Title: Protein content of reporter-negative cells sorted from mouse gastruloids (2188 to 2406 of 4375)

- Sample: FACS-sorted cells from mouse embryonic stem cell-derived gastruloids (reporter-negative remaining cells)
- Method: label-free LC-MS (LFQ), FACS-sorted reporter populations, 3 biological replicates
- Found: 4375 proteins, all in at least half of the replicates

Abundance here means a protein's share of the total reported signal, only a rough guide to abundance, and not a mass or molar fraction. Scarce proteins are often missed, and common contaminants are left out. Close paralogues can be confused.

Imp3: 37 ppm; Otud4: 37 ppm; Wiz: 37 ppm; Ppig: 37 ppm; Rpap1: 37 ppm; Mccc2: 37 ppm; Ttc4: 37 ppm; IntS13: 37 ppm; Atad5: 37 ppm; Cbx2: 37 ppm; Zc3hc1: 36 ppm.
Exosc3: 36 ppm; Ugp2: 36 ppm; Ptpn2: 36 ppm; Mrpl41: 36 ppm; Inppl1: 36 ppm; Bpnt2: 36 ppm; Ptpn1: 36 ppm; Alg2: 36 ppm; Cwf19l1: 36 ppm; Trmt1l: 36 ppm; Strip1: 36 ppm.
Rnf213: 36 ppm; Atp1b3: 36 ppm; Mtarc2: 36 ppm; Pecr: 36 ppm; Dhx16: 36 ppm; Tmed4: 36 ppm; Slirp: 36 ppm; Naa40: 36 ppm; Pmm2: 36 ppm; Creb1: 36 ppm; Cnpy3: 36 ppm.
Oard1: 36 ppm; Spag5: 36 ppm; Asah1: 36 ppm; Ppp4r3b: 36 ppm; Vac14: 35 ppm; Mrps31: 35 ppm; Nt5c2: 35 ppm; Csk: 35 ppm; Tmod3: 35 ppm; Dbt: 35 ppm; Nub1: 35 ppm.
Hectd1: 35 ppm; Cd2bp2: 35 ppm; Ist1: 35 ppm; Fto: 35 ppm; Clpb: 35 ppm; Pdcl3: 35 ppm; Paip1: 35 ppm; Thyn1: 35 ppm; Eif4g3: 35 ppm; Scfd2: 35 ppm; Ca3: 35 ppm.
Lima1: 35 ppm; Mtpn: 35 ppm; Pml: 35 ppm; Rbpj: 35 ppm; Ncdn: 35 ppm; Rbpms: 35 ppm; Sltm: 35 ppm; Stau1: 35 ppm; Pold3: 34 ppm; Nelfcd: 34 ppm; Mrps7: 34 ppm.
Trmt2a: 34 ppm; Parg: 34 ppm; Nup58: 34 ppm; Apip: 34 ppm; Exoc4: 34 ppm; Stx8: 34 ppm; Dpysl4: 34 ppm; Pcmt1: 34 ppm; Exosc4: 34 ppm; Ppp1r10: 34 ppm; Zwilch: 34 ppm.
Snx27: 34 ppm; Magt1: 34 ppm; Bcat2: 34 ppm; Tns3: 34 ppm; Rnaseh2b: 34 ppm; Enoph1: 34 ppm; Timm23: 34 ppm; Ints11: 34 ppm; Ddx41: 34 ppm; Ptbp3: 34 ppm; Fnbp4: 34 ppm.
Acp6: 34 ppm; Ndufv2: 34 ppm; Ndufa5: 34 ppm; Ints10: 34 ppm; Pam16: 34 ppm; Cdkn2aip: 34 ppm; Saal1: 34 ppm; Scaf11: 34 ppm; Dync1li2: 34 ppm; Ufc1: 33 ppm; Sirt1: 33 ppm.
Parp2: 33 ppm; Vps35l: 33 ppm; Utrn: 33 ppm; Dera: 33 ppm; Blm: 33 ppm; Usp36: 33 ppm; Hibadh: 33 ppm; Gna11: 33 ppm; Rab35: 33 ppm; Cyp20a1: 33 ppm; Zdbf2: 33 ppm.
Mecr: 33 ppm; Cog5: 33 ppm; Tomm20: 33 ppm; Rnaseh2a: 33 ppm; Txndc17: 33 ppm; Prp4k: 33 ppm; Nr6a1: 33 ppm; Memo1: 33 ppm; Slc16a3: 33 ppm; Ube2q1: 33 ppm; Ufm1: 33 ppm.
Ltn1: 33 ppm; Dpy30: 33 ppm; Alkbh5: 33 ppm; Wnk1: 33 ppm; Rheb: 33 ppm; Srbd1: 33 ppm; Terf2ip: 33 ppm; Atxn2: 33 ppm; Bola2: 32 ppm; Scly: 32 ppm; Ndufs8: 32 ppm.
Scamp3: 32 ppm; Gnai3: 32 ppm; Fkbp8: 32 ppm; Plk1: 32 ppm; Mettl1: 32 ppm; Ap3m1: 32 ppm; Skic2: 32 ppm; Morc3: 32 ppm; Brat1: 32 ppm; Mcts2: 32 ppm; Pdlim5: 32 ppm.
Ebp: 32 ppm; Ndn: 32 ppm; Acsf2: 32 ppm; Coasy: 32 ppm; Rhpn2: 32 ppm; Gtse1: 32 ppm; Ssr4: 32 ppm; Prmt3: 32 ppm; Nrbp1: 32 ppm; Sra1: 32 ppm; Ak1: 32 ppm.
Setd3: 32 ppm; Tdh: 32 ppm; Tigar: 32 ppm; Cdk2ap1/Cdk2ap2: 32 ppm; Ltv1: 32 ppm; Rpp40: 32 ppm; Plcg1: 32 ppm; Unc119b: 32 ppm; Hexb: 32 ppm; Crebbp: 32 ppm; Otud6b: 32 ppm.
Brd2: 31 ppm; Spc24: 31 ppm; Ubl7: 31 ppm; Gfpt2: 31 ppm; Rnf40: 31 ppm; Kif22: 31 ppm; Pcyox1: 31 ppm; Map2k2: 31 ppm; Sdhc: 31 ppm; Nfyc: 31 ppm; Ctdp1: 31 ppm.
Heatr6: 31 ppm; Cryz: 31 ppm; Rab5a: 31 ppm; Dhodh: 31 ppm; Hk1: 31 ppm; Bckdhb: 31 ppm; Toe1: 31 ppm; Mrpl3: 31 ppm; Morc2a: 31 ppm; Prmt7: 31 ppm; Cmss1: 31 ppm.
Iqcb1: 31 ppm; Slc39a10: 31 ppm; Poglut2: 31 ppm; Sptlc2: 31 ppm; Atp6v0d1: 31 ppm; Plekha7: 31 ppm; Utp11: 30 ppm; Uap1l1: 30 ppm; Taco1: 30 ppm; Hs1bp3: 30 ppm; Eras: 30 ppm.
Map2k6: 30 ppm; Rpe: 30 ppm; Rnf114: 30 ppm; Chchd2: 30 ppm; Map2k3: 30 ppm; 1810009A15Rik: 30 ppm; Arid3a: 30 ppm; Cit: 30 ppm; Fkbp2: 30 ppm; Txlng: 30 ppm; Mrpl21: 30 ppm.
Cetn2: 30 ppm; Erc1: 30 ppm; Acot9/Acot10: 30 ppm; Aldh3a2: 30 ppm; Mtr: 30 ppm; Ppa2: 30 ppm; Ptprz1: 30 ppm; Lamtor2: 30 ppm; Sypl1: 30 ppm; Wdr11: 30 ppm.